MSMEG_0445 Amidohydrolase family protein, Mycolicibacterium smegmatis [A0QPM0]

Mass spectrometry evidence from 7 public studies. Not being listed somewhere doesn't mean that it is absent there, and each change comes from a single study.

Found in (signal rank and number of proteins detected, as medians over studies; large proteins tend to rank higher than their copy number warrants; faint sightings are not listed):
- cultured cells; rank 1100 of 3200 (6 studies, 820 to 1900)

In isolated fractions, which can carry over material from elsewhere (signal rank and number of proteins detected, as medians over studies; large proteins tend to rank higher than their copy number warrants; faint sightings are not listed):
- cultured cells, soluble fraction; rank 370 of 1600 (1 study)

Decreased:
- heat shock 45 °C for 3 h vs 37 °C, wild type, in Mycolicibacterium smegmatis MC2 155 cultures grown in 7H9 medium: 1.9x (n=3)